== Equus caballus MRPL39 (mitochondrial ribosomal protein L39) [ENSECAP00000012578] ==

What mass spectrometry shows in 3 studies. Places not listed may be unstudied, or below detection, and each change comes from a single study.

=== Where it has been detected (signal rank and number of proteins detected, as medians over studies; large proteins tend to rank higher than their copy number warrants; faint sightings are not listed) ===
• left ventricle	no. 1500 of 3600 (2 studies, 1400 to 1500)
• right ventricle	no. 1700 of 4600 (1 study)
• right atrium	no. 1800 of 3900 (2 studies, 1500 to 2000)
• left atrium	no. 1700 of 3100 (3 studies, 1600 to 1700)